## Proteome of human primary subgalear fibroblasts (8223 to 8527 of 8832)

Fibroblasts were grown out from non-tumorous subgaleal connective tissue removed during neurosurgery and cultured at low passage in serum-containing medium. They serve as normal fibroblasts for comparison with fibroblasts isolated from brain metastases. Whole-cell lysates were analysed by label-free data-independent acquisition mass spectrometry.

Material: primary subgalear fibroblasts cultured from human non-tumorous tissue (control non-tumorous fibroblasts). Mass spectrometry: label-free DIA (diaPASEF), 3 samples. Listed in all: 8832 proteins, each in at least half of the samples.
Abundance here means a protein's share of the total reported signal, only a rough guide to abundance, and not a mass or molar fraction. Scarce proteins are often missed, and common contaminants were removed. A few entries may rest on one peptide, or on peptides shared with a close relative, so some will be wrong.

8223. IGDCC4 (Immunoglobulin superfamily DCC subclass member 4): 2.8 ppm
8224. EBAG9 (Receptor-binding cancer antigen expressed on SiSo cells): 2.8 ppm
8225. PRMT6 (Protein arginine N-methyltransferase 6): 2.8 ppm
8226. ARID4B (AT-rich interactive domain-containing protein 4B): 2.8 ppm
8227. PPM1M (Protein phosphatase 1M): 2.8 ppm, seen in 2 of 3
8228. PIGL (N-acetylglucosaminyl-phosphatidylinositol de-N-acetylase): 2.8 ppm
8229. ARMC5 (Armadillo repeat-containing protein 5): 2.8 ppm
8230. KANSL3 (KAT8 regulatory NSL complex subunit 3): 2.8 ppm
8231. CIZ1 (Cip1-interacting zinc finger protein): 2.8 ppm
8232. SNRNP35 (U11/U12 small nuclear ribonucleoprotein 35 kDa protein): 2.8 ppm
8233. KCTD3 (BTB/POZ domain-containing protein KCTD3): 2.8 ppm
8234. ISG20 (Interferon-stimulated gene 20 kDa protein): 2.8 ppm
8235. MCAM (Cell surface glycoprotein MUC18): 2.8 ppm
8236. UBXN8 (UBX domain-containing protein 8): 2.8 ppm
8237. GMEB1 (Glucocorticoid modulatory element-binding protein 1): 2.8 ppm
8238. NIN (Ninein): 2.8 ppm
8239. ANKRD54 (Ankyrin repeat domain-containing protein 54): 2.8 ppm
8240. IVNS1ABP (Influenza virus NS1A-binding protein): 2.7 ppm
8241. DNAJA4 (DnaJ homolog subfamily A member 4): 2.7 ppm
8242. HPS4 (BLOC-3 complex member HPS4): 2.7 ppm
8243. CCDC191 (Coiled-coil domain-containing protein 191): 2.7 ppm, seen in 2 of 3
8244. FLVCR2 (Choline/ethanolamine transporter FLVCR2): 2.7 ppm
8245. R3HCC1L (Coiled-coil domain-containing protein R3HCC1L): 2.7 ppm
8246. DGKD (Diacylglycerol kinase delta): 2.7 ppm
8247. TMA16 (Translation machinery-associated protein 16): 2.7 ppm
8248. RNF19A (E3 ubiquitin-protein ligase RNF19A): 2.7 ppm
8249. SH2D5 (SH2 domain-containing protein 5): 2.7 ppm
8250. ATXN7 (Ataxin-7): 2.7 ppm, seen in 2 of 3
8251. NICN1 (Nicolin-1): 2.7 ppm
8252. SHB (SH2 domain-containing adapter protein B): 2.7 ppm
8253. METTL17 (Ribosome assembly protein METTL17, mitochondrial): 2.7 ppm
8254. GRIK1 (Glutamate receptor ionotropic, kainate 1): 2.7 ppm, seen in 2 of 3
8255. ACVR2A (Activin receptor type-2A): 2.7 ppm
8256. WRAP73 (WD repeat-containing protein WRAP73): 2.7 ppm
8257. CDON (Cell adhesion molecule-related/down-regulated by oncogenes): 2.7 ppm
8258. WHAMM (WASP homolog-associated protein with actin, membranes and microtubules): 2.7 ppm
8259. GIPC2 (PDZ domain-containing protein GIPC2): 2.7 ppm, seen in 2 of 3
8260. CD4 (T-cell surface glycoprotein CD4): 2.7 ppm, seen in 2 of 3
8261. SENP6 (Sentrin-specific protease 6): 2.7 ppm
8262. ZMYM2 (Zinc finger MYM-type protein 2): 2.7 ppm
8263. CC2D2A (Coiled-coil and C2 domain-containing protein 2A): 2.7 ppm
8264. ZC4H2 (Zinc finger C4H2 domain-containing protein): 2.7 ppm
8265. RBM45 (RNA-binding protein 45): 2.6 ppm
8266. ST6GALNAC4 (Alpha-N-acetyl-neuraminyl-2,3-beta-galactosyl-1,3-N-acetyl-galactosaminide alpha-2,6-sialyltransferase): 2.6 ppm
8267. MCOLN3 (Mucolipin-3): 2.6 ppm
8268. MID2 (Probable E3 ubiquitin-protein ligase MID2): 2.6 ppm
8269. SLC19A1 (Reduced folate transporter): 2.6 ppm
8270. ZCCHC24 (Zinc finger CCHC domain-containing protein 24): 2.6 ppm
8271. PDE7B (3',5'-cyclic-AMP phosphodiesterase 7B): 2.6 ppm
8272. DHRS3 (Short-chain dehydrogenase/reductase 3): 2.6 ppm
8273. CADPS2 (Calcium-dependent secretion activator 2): 2.6 ppm
8274. CHI3L1 (Chitinase-3-like protein 1): 2.6 ppm, seen in 2 of 3
8275. COA5 (Cytochrome c oxidase assembly factor 5): 2.6 ppm
8276. CYFIP2 (Cytoplasmic FMR1-interacting protein 2): 2.6 ppm
8277. COX15 (Heme A synthase COX15): 2.6 ppm
8278. SLC47A1 (Multidrug and toxin extrusion protein 1): 2.6 ppm
8279. KAT2B (Histone acetyltransferase KAT2B): 2.6 ppm
8280. BNC2 (Zinc finger protein basonuclin-2): 2.6 ppm
8281. ZNF569 (Zinc finger protein 569): 2.6 ppm
8282. GFOD1 (Glucose-fructose oxidoreductase domain-containing protein 1): 2.6 ppm, seen in 2 of 3
8283. CRISPLD1 (Cysteine-rich secretory protein LCCL domain-containing 1): 2.6 ppm, seen in 2 of 3
8284. TLK2 (Serine/threonine-protein kinase tousled-like 2): 2.6 ppm
8285. LBH (Protein LBH): 2.6 ppm
8286. CGRRF1 (Cell growth regulator with RING finger domain protein 1): 2.6 ppm
8287. ATP12A (Potassium-transporting ATPase alpha chain 2): 2.6 ppm, seen in 2 of 3
8288. ZFY/ZFX (Zinc finger Y-chromosomal protein): 2.6 ppm
8289. POLA2 (DNA polymerase alpha subunit B): 2.6 ppm
8290. OBSCN (Obscurin): 2.6 ppm, seen in 2 of 3
8291. ANKRD46 (Ankyrin repeat domain-containing protein 46): 2.6 ppm
8292. ALKBH8 (tRNA (carboxymethyluridine(34)-5-O)-methyltransferase ALKBH8): 2.6 ppm
8293. STIMATE (Store-operated calcium entry regulator STIMATE): 2.6 ppm
8294. TRMT10A (tRNA methyltransferase 10 homolog A): 2.6 ppm
8295. NEK4 (Serine/threonine-protein kinase Nek4): 2.6 ppm
8296. PRAG1 (Inactive tyrosine-protein kinase PRAG1): 2.6 ppm
8297. PTK2B (Protein-tyrosine kinase 2-beta): 2.6 ppm
8298. EVL (Ena/VASP-like protein): 2.6 ppm
8299. MARCHF7 (E3 ubiquitin-protein ligase MARCHF7): 2.6 ppm
8300. SLF2 (SMC5-SMC6 complex localization factor protein 2): 2.6 ppm
8301. CORO2A (Coronin-2A): 2.6 ppm, seen in 2 of 3
8302. TMEM51 (Transmembrane protein 51): 2.5 ppm, seen in 2 of 3
8303. MTERF3 (Transcription termination factor 3, mitochondrial): 2.5 ppm
8304. BOLA3 (BolA-like protein 3): 2.5 ppm
8305. RREB1 (Ras-responsive element-binding protein 1): 2.5 ppm
8306. CAPN15 (Calpain-15): 2.5 ppm
8307. EVC (EvC complex member EVC): 2.5 ppm
8308. KATNBL1 (KATNB1-like protein 1): 2.5 ppm
8309. BCLAF3 (BCLAF1 and THRAP3 family member 3): 2.5 ppm, seen in 2 of 3
8310. BTBD9 (BTB/POZ domain-containing protein 9): 2.5 ppm
8311. GAB2 (GRB2-associated-binding protein 2): 2.5 ppm
8312. R3HDM1 (R3H domain-containing protein 1): 2.5 ppm
8313. PDGFC (Platelet-derived growth factor C): 2.5 ppm
8314. WDR89 (WD repeat-containing protein 89): 2.5 ppm
8315. ANKRD34A (Ankyrin repeat domain-containing protein 34A): 2.5 ppm
8316. SLC25A32 (Solute carrier family 25 member 32): 2.5 ppm
8317. ANKRD11 (Ankyrin repeat domain-containing protein 11): 2.5 ppm
8318. OPCML (Opioid-binding protein/cell adhesion molecule): 2.5 ppm, seen in 2 of 3
8319. ZNF280C (Zinc finger protein 280C): 2.5 ppm
8320. GAREM1 (GRB2-associated and regulator of MAPK protein 1): 2.5 ppm
8321. RAD17 (Cell cycle checkpoint protein RAD17): 2.5 ppm
8322. KLHL7 (Kelch-like protein 7): 2.5 ppm
8323. ZFHX4 (Zinc finger homeobox protein 4): 2.5 ppm
8324. GPR155 (Lysosomal cholesterol signaling protein): 2.5 ppm
8325. LENG1 (Leukocyte receptor cluster member 1): 2.5 ppm
8326. TADA3 (Transcriptional adapter 3): 2.5 ppm
8327. TNRC6A (Trinucleotide repeat-containing gene 6A protein): 2.5 ppm
8328. CDKL5 (Cyclin-dependent kinase-like 5): 2.5 ppm, seen in 2 of 3
8329. DSN1 (Kinetochore-associated protein DSN1 homolog): 2.5 ppm
8330. KLHL18 (Kelch-like protein 18): 2.5 ppm
8331. CCNL2 (Cyclin-L2): 2.5 ppm
8332. SAMTOR (S-adenosylmethionine sensor upstream of mTORC1): 2.5 ppm
8333. ZNF436 (Zinc finger protein 436): 2.5 ppm, seen in 2 of 3
8334. SMOC1 (SPARC-related modular calcium-binding protein 1): 2.5 ppm
8335. EAPP (E2F-associated phosphoprotein): 2.5 ppm
8336. ALKBH7 (Alpha-ketoglutarate-dependent dioxygenase alkB homolog 7, mitochondrial): 2.5 ppm
8337. TNKS (Poly [ADP-ribose] polymerase tankyrase-1): 2.5 ppm
8338. RIMS2 (Regulating synaptic membrane exocytosis protein 2): 2.4 ppm, seen in 2 of 3
8339. GSE1 (Genetic suppressor element 1): 2.4 ppm, seen in 2 of 3
8340. CLOCK (Circadian locomoter output cycles protein kaput): 2.4 ppm
8341. RBM7 (RNA-binding protein 7): 2.4 ppm
8342. FLYWCH1 (FLYWCH-type zinc finger-containing protein 1): 2.4 ppm
8343. ASH1L (Histone-lysine N-methyltransferase ASH1L): 2.4 ppm
8344. NFKBIA (NF-kappa-B inhibitor alpha): 2.4 ppm, seen in 2 of 3
8345. PLEKHG3 (Pleckstrin homology domain-containing family G member 3): 2.4 ppm
8346. RELL1 (RELT-like protein 1): 2.4 ppm
8347. GPR137 (Integral membrane protein GPR137): 2.4 ppm
8348. CENPT (Centromere protein T): 2.4 ppm
8349. KMT2C (Histone-lysine N-methyltransferase 2C): 2.4 ppm
8350. PCNX1 (Pecanex-like protein 1): 2.4 ppm, seen in 2 of 3
8351. TBKBP1 (TANK-binding kinase 1-binding protein 1): 2.4 ppm, seen in 2 of 3
8352. FAM219A (Protein FAM219A): 2.4 ppm
8353. ANTKMT (Adenine nucleotide translocase lysine N-methyltransferase): 2.4 ppm
8354. HDAC11 (Histone deacetylase 11): 2.4 ppm
8355. TULP4 (Tubby-related protein 4): 2.4 ppm
8356. MSANTD4 (Myb/SANT-like DNA-binding domain-containing protein 4): 2.4 ppm
8357. EPC2 (Enhancer of polycomb homolog 2): 2.4 ppm
8358. TICAM1 (TIR domain-containing adapter molecule 1): 2.4 ppm
8359. LRP5 (Low-density lipoprotein receptor-related protein 5): 2.4 ppm, seen in 2 of 3
8360. YOD1 (Ubiquitin thioesterase OTU1): 2.4 ppm
8361. CDC42BPG (Serine/threonine-protein kinase MRCK gamma): 2.4 ppm
8362. CLASRP (CLK4-associating serine/arginine rich protein): 2.4 ppm
8363. CEP135 (Centrosomal protein of 135 kDa): 2.4 ppm
8364. LTBP4 (Latent-transforming growth factor beta-binding protein 4): 2.4 ppm
8365. ADPRM (Manganese-dependent ADP-ribose/CDP-alcohol diphosphatase): 2.4 ppm
8366. KDM8 (Bifunctional peptidase and arginyl-hydroxylase JMJD5): 2.4 ppm
8367. ZNF714 (Zinc finger protein 714): 2.4 ppm, seen in 2 of 3
8368. CNK3/IPCEF1 (CNK3/IPCEF1 fusion protein): 2.4 ppm
8369. RBM41 (RNA-binding protein 41): 2.4 ppm
8370. ASNSD1 (Asparagine synthetase domain-containing protein 1): 2.4 ppm
8371. IRAK3 (Interleukin-1 receptor-associated kinase 3): 2.4 ppm
8372. DMD (Dystrophin): 2.3 ppm
8373. IQCB1 (IQ calmodulin-binding motif-containing protein 1): 2.3 ppm
8374. AMBRA1 (Activating molecule in BECN1-regulated autophagy protein 1): 2.3 ppm
8375. TYRO3 (Tyrosine-protein kinase receptor TYRO3): 2.3 ppm, seen in 2 of 3
8376. SELENOH (Selenoprotein H): 2.3 ppm
8377. LRATD2 (Protein LRATD2): 2.3 ppm
8378. CBARP (Voltage-dependent calcium channel beta subunit-associated regulatory protein): 2.3 ppm
8379. LOXL1 (Lysyl oxidase homolog 1): 2.3 ppm, seen in 2 of 3
8380. TNRC18 (Trinucleotide repeat-containing gene 18 protein): 2.3 ppm
8381. NEU3 (Sialidase-3): 2.3 ppm
8382. CYB5D2 (Neuferricin): 2.3 ppm
8383. TENM2 (Teneurin-2): 2.3 ppm
8384. UQCC6 (Ubiquinol-cytochrome c reductase complex assembly factor 6): 2.3 ppm
8385. INIP (SOSS complex subunit C): 2.3 ppm
8386. RUSC2 (AP-4 complex accessory subunit RUSC2): 2.3 ppm
8387. SYCP2L (Synaptonemal complex protein 2-like): 2.3 ppm
8388. ZNF30 (Zinc finger protein 30): 2.3 ppm
8389. INMT (Indolethylamine N-methyltransferase): 2.3 ppm, seen in 2 of 3
8390. MOSPD3 (Motile sperm domain-containing protein 3): 2.3 ppm
8391. COX6A1 (Cytochrome c oxidase subunit 6A1, mitochondrial): 2.3 ppm, seen in 2 of 3
8392. MEOX1 (Homeobox protein MOX-1): 2.3 ppm, seen in 2 of 3
8393. EIF2AK1 (Eukaryotic translation initiation factor 2-alpha kinase 1): 2.3 ppm
8394. TMPRSS6 (Transmembrane protease serine 6): 2.3 ppm
8395. CYTH2 (Cytohesin-2): 2.3 ppm, seen in 2 of 3
8396. MST1 (Hepatocyte growth factor-like protein): 2.3 ppm
8397. PTPRU (Receptor-type tyrosine-protein phosphatase U): 2.3 ppm
8398. TBC1D32 (Protein broad-minded): 2.3 ppm
8399. SLC2A8 (Solute carrier family 2, facilitated glucose transporter member 8): 2.3 ppm
8400. DLGAP3 (Disks large-associated protein 3): 2.3 ppm, seen in 2 of 3
8401. ULK2 (Serine/threonine-protein kinase ULK2): 2.3 ppm
8402. FOXJ3 (Forkhead box protein J3): 2.3 ppm
8403. DTWD2 (tRNA-uridine aminocarboxypropyltransferase 2): 2.3 ppm
8404. USP54 (Ubiquitin carboxyl-terminal hydrolase 54): 2.3 ppm
8405. ZNF668 (Zinc finger protein 668): 2.3 ppm
8406. WTIP (Wilms tumor protein 1-interacting protein): 2.2 ppm
8407. MCRS1 (Microspherule protein 1): 2.2 ppm
8408. KCTD2 (BTB/POZ domain-containing protein KCTD2): 2.2 ppm
8409. CCDC66 (Coiled-coil domain-containing protein 66): 2.2 ppm
8410. GPATCH2 (G patch domain-containing protein 2): 2.2 ppm
8411. PHLPP1 (PH domain leucine-rich repeat-containing protein phosphatase 1): 2.2 ppm
8412. NTN1 (Netrin-1): 2.2 ppm
8413. NUF2 (Kinetochore protein Nuf2): 2.2 ppm
8414. TAF2 (Transcription initiation factor TFIID subunit 2): 2.2 ppm
8415. VMP1 (Vacuole membrane protein 1): 2.2 ppm
8416. ZBED5 (Zinc finger BED domain-containing protein 5): 2.2 ppm
8417. ACP6 (Lysophosphatidic acid phosphatase type 6): 2.2 ppm
8418. DIRAS3 (GTP-binding protein Di-Ras3): 2.2 ppm, seen in 2 of 3
8419. FBXL17 (F-box/LRR-repeat protein 17): 2.2 ppm
8420. EFNB2 (Ephrin-B2): 2.2 ppm, seen in 2 of 3
8421. MARVELD2 (MARVEL domain-containing protein 2): 2.2 ppm, seen in 2 of 3
8422. SMYD4 (Protein-lysine N-methyltransferase SMYD4): 2.2 ppm
8423. BCL2L2 (Bcl-2-like protein 2): 2.2 ppm
8424. NLGN4Y (Neuroligin-4, Y-linked): 2.2 ppm, seen in 2 of 3
8425. RGS12 (Regulator of G-protein signaling 12): 2.2 ppm
8426. PIGA (Phosphatidylinositol N-acetylglucosaminyltransferase subunit A): 2.2 ppm
8427. CCDC18 (Coiled-coil domain-containing protein 18): 2.2 ppm
8428. SETD2 (Histone-lysine N-methyltransferase SETD2): 2.2 ppm
8429. THAP4 (Peroxynitrite isomerase THAP4): 2.2 ppm
8430. TMEM138 (Transmembrane protein 138): 2.2 ppm, seen in 2 of 3
8431. POC5 (Centrosomal protein POC5): 2.1 ppm
8432. OTUD5 (OTU domain-containing protein 5): 2.1 ppm
8433. PEAR1 (Platelet endothelial aggregation receptor 1): 2.1 ppm
8434. ARL14EP (ARL14 effector protein): 2.1 ppm, seen in 2 of 3
8435. MED9 (Mediator of RNA polymerase II transcription subunit 9): 2.1 ppm
8436. PDGFRL (Platelet-derived growth factor receptor-like protein): 2.1 ppm, seen in 2 of 3
8437. PRR12 (Proline-rich protein 12): 2.1 ppm
8438. SLC35D2 (Nucleotide sugar transporter SLC35D2): 2.1 ppm
8439. ORC4 (Origin recognition complex subunit 4): 2.1 ppm, seen in 2 of 3
8440. RBM4B (RNA-binding protein 4B): 2.1 ppm
8441. RSRC1 (Serine/Arginine-related protein 53): 2.1 ppm
8442. PCDHGA6 (Protocadherin gamma-A6): 2.1 ppm
8443. TMEM171 (Transmembrane protein 171): 2.1 ppm
8444. KAT14 (Cysteine-rich protein 2-binding protein): 2.1 ppm
8445. NOL12 (Nucleolar protein 12): 2.1 ppm
8446. MOCS1 (Molybdenum cofactor biosynthesis protein 1): 2.1 ppm
8447. SLC27A6 (Long-chain fatty acid transport protein 6): 2.1 ppm
8448. VDR (Vitamin D3 receptor): 2.1 ppm
8449. TSHZ3 (Teashirt homolog 3): 2.1 ppm
8450. CACNA1C (Voltage-dependent L-type calcium channel subunit alpha-1C): 2 ppm
8451. SNPH (Syntaphilin): 2 ppm
8452. UNKL (Putative E3 ubiquitin-protein ligase UNKL): 2 ppm
8453. CDKN1B (Cyclin-dependent kinase inhibitor 1B): 2 ppm
8454. APBA2 (Amyloid-beta A4 precursor protein-binding family A member 2): 2 ppm, seen in 2 of 3
8455. RBMX2 (RNA-binding motif protein, X-linked 2): 2 ppm
8456. MAP9 (Microtubule-associated protein 9): 2 ppm
8457. TMEM9 (Proton-transporting V-type ATPase complex assembly regulator TMEM9): 2 ppm
8458. ATRIP (ATR-interacting protein): 2 ppm
8459. BHMT2 (S-methylmethionine--homocysteine S-methyltransferase BHMT2): 2 ppm, seen in 2 of 3
8460. SHROOM1 (Protein Shroom1): 2 ppm
8461. MARK1 (Serine/threonine-protein kinase MARK1): 2 ppm
8462. SLC29A2 (Equilibrative nucleoside transporter 2): 2 ppm
8463. NEURL4 (Neuralized-like protein 4): 2 ppm
8464. RECQL5 (ATP-dependent DNA helicase Q5): 2 ppm
8465. STAP2 (Signal-transducing adaptor protein 2): 2 ppm
8466. POLA1 (DNA polymerase alpha catalytic subunit): 2 ppm
8467. HAUS7 (HAUS augmin-like complex subunit 7): 2 ppm
8468. GSDMA (Gasdermin-A): 2 ppm
8469. PCTP (Phosphatidylcholine transfer protein): 2 ppm
8470. RNF10 (E3 ubiquitin-protein ligase RNF10): 2 ppm
8471. CPEB1 (Cytoplasmic polyadenylation element-binding protein 1): 2 ppm
8472. SYNGR2 (Synaptogyrin-2): 2 ppm
8473. COL7A1 (Collagen alpha-1(VII) chain): 2 ppm
8474. TRO (Trophinin): 2 ppm
8475. ZNF445 (Zinc finger protein 445): 2 ppm
8476. NDRG2 (Protein NDRG2): 2 ppm, seen in 2 of 3
8477. PAN3 (PAN2-PAN3 deadenylation complex subunit PAN3): 1.9 ppm
8478. PTPN18 (Tyrosine-protein phosphatase non-receptor type 18): 1.9 ppm
8479. PRIM1 (DNA primase small subunit): 1.9 ppm
8480. DROSHA (Ribonuclease 3): 1.9 ppm, seen in 2 of 3
8481. JMJD1C (Probable JmjC domain-containing histone demethylation protein 2C): 1.9 ppm
8482. LCTL (Lactase-like protein): 1.9 ppm, seen in 2 of 3
8483. PCSK7 (Proprotein convertase subtilisin/kexin type 7): 1.9 ppm, seen in 2 of 3
8484. ZNF460 (Zinc finger protein 460): 1.9 ppm
8485. NRIP2 (Nuclear receptor-interacting protein 2): 1.9 ppm
8486. RBM47 (RNA-binding protein 47): 1.9 ppm
8487. FLT3LG (Fms-related tyrosine kinase 3 ligand): 1.9 ppm
8488. RILPL2 (RILP-like protein 2): 1.9 ppm, seen in 2 of 3
8489. MTRF1 (Peptide chain release factor 1, mitochondrial): 1.9 ppm
8490. IDNK (Probable gluconokinase): 1.9 ppm
8491. TNFRSF10C (Tumor necrosis factor receptor superfamily member 10C): 1.9 ppm
8492. TSTD2 (Thiosulfate sulfurtransferase/rhodanese-like domain-containing protein 2): 1.9 ppm, seen in 2 of 3
8493. ST3GAL6 (Type 2 lactosamine alpha-2,3-sialyltransferase): 1.9 ppm, seen in 2 of 3
8494. AMN1 (Protein AMN1 homolog): 1.9 ppm
8495. ZNF618 (Zinc finger protein 618): 1.9 ppm
8496. AKR1E2 (1,5-anhydro-D-fructose reductase): 1.9 ppm, seen in 2 of 3
8497. AP3S2 (AP-3 complex subunit sigma-2): 1.9 ppm, seen in 2 of 3
8498. ARHGEF5 (Rho guanine nucleotide exchange factor 5): 1.9 ppm
8499. FCER2 (Low affinity immunoglobulin epsilon Fc receptor): 1.9 ppm
8500. PCLO (Protein piccolo): 1.9 ppm
8501. CADM1 (Cell adhesion molecule 1): 1.8 ppm
8502. GPRIN2 (G protein-regulated inducer of neurite outgrowth 2): 1.8 ppm
8503. TESK1 (Dual specificity testis-specific protein kinase 1): 1.8 ppm, seen in 2 of 3
8504. RFFL (E3 ubiquitin-protein ligase rififylin): 1.8 ppm
8505. EOLA1/EOLA2 (Protein EOLA1): 1.8 ppm
8506. FAM161A (Protein FAM161A): 1.8 ppm
8507. REPS2 (RalBP1-associated Eps domain-containing protein 2): 1.8 ppm
8508. SLC4A8 (Electroneutral sodium bicarbonate exchanger 1): 1.8 ppm, seen in 2 of 3
8509. BMAL2 (Basic helix-loop-helix ARNT-like protein 2): 1.8 ppm
8510. BCL9 (B-cell CLL/lymphoma 9 protein): 1.8 ppm
8511. CHST7 (Carbohydrate sulfotransferase 7): 1.8 ppm
8512. HEXIM2 (Protein HEXIM2): 1.8 ppm
8513. RGS3 (Regulator of G-protein signaling 3): 1.8 ppm
8514. CPAP (Centrosomal P4.1-associated protein): 1.8 ppm, seen in 2 of 3
8515. KIFC3 (Kinesin-like protein KIFC3): 1.8 ppm
8516. HEPH (Hephaestin): 1.8 ppm
8517. ZNF106 (Zinc finger protein 106): 1.8 ppm
8518. TINAGL1 (Tubulointerstitial nephritis antigen-like): 1.8 ppm
8519. RHBDF2 (Inactive rhomboid protein 2): 1.8 ppm
8520. ZNF185 (Zinc finger protein 185): 1.8 ppm
8521. PLCE1 (1-phosphatidylinositol 4,5-bisphosphate phosphodiesterase epsilon-1): 1.8 ppm, seen in 2 of 3
8522. C6orf136 (Uncharacterized protein C6orf136): 1.8 ppm, seen in 2 of 3
8523. CAPRIN2 (Caprin-2): 1.8 ppm
8524. MED26 (Mediator of RNA polymerase II transcription subunit 26): 1.8 ppm
8525. LIFR (Leukemia inhibitory factor receptor): 1.8 ppm
8526. FBXL7 (F-box/LRR-repeat protein 7): 1.8 ppm
8527. USP12 (Ubiquitin carboxyl-terminal hydrolase 12): 1.8 ppm